Title: BV898_05320 (Valine--tRNA ligase) in Hypsibius exemplaris

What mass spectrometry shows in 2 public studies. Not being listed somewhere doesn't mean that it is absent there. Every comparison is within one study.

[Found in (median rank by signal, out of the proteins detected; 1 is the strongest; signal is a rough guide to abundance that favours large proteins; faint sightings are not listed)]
- whole body; #180 of 2000 (1 study)
- whole organism; #610 of 2700 (1 study)

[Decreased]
- 500 Gy gamma irradiation with 18 h recovery vs untreated [whole adult Hypsibius exemplaris tardigrades]: 1.5-fold (n=3)